Title: HDAC2 – Histone deacetylase 2, Gallus gallus [P56519]

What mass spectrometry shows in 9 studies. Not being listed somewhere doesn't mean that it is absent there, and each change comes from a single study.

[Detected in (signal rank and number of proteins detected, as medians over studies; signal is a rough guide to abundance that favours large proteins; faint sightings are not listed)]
* chondrogenic micromass culture — no. 280 of 5900 (1 study)
* midbrain — no. 630 of 5800 (1 study)
* bursa of Fabricius (Gallus gallus with Reticuloendotheliosis virus) — no. 700 of 5600 (1 study)
* brain — no. 1100 of 6300 (1 study)
* DT40 cells — no. 1000 of 5100 (2 studies, 540 to 1500)
* embryonic fibroblasts — no. 1100 of 2300 (1 study)
* liver — no. 840 of 1200 (1 study)

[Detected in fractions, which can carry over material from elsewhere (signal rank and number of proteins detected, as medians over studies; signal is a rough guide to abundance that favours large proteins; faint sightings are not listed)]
* DT40 cells, chromatin — no. 1200 of 5700 (1 study)

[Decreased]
* chondrogenic micromass cultures from chicken embryonic limb bud chondroprogenitor cells | day 15 vs day 1 of chondrogenic culture | 3.3× (n=3)
* chondrogenic micromass cultures from chicken embryonic limb bud chondroprogenitor cells | day 6 vs day 1 of chondrogenic culture | 1.6× (n=3)

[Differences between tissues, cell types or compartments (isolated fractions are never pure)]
* Gallus gallus embryo cells | migrasomes (collagen) vs cell body | 1.5× lower (n=3)